**Serum energy metabolites in human sepsis-induced indirect ARDS versus healthy controls**

Serum from adults with ARDS caused by sepsis from a source outside the lung was compared with serum from healthy health-screening adults of similar age and sex. Patient samples were drawn within 48 hours of intensive care admission. A targeted LC-MS/MS panel covered glycolysis, the citric acid cycle and the pentose phosphate pathway.

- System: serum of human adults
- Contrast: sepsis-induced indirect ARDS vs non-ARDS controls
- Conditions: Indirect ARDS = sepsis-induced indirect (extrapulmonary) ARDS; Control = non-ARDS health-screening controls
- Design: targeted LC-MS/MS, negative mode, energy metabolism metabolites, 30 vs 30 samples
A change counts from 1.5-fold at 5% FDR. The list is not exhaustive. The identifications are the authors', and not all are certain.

Of 16 compounds tested, 6 were higher and none lower in “Indirect ARDS” than in “Control”.

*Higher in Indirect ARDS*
- Lactic acid  2.6-fold, 26/30 agree
- Malic acid  2.3-fold, 24/30 agree
- Pyruvic acid  2.2-fold, 27/30 agree
- Glucose  2.1-fold, 27/30 agree
- Fumaric acid  1.9-fold, 25/30 agree
- Succinic acid  1.7-fold, 23/30 agree

Lactate, pyruvate and glucose rise together with the citric acid cycle acids malate, fumarate and succinate, which fits the hypoperfusion and stress hyperglycaemia typical of septic shock. Because the controls are healthy rather than septic, the differences cannot be attributed to ARDS alone. Intravenous glucose or other ICU treatment may also contribute.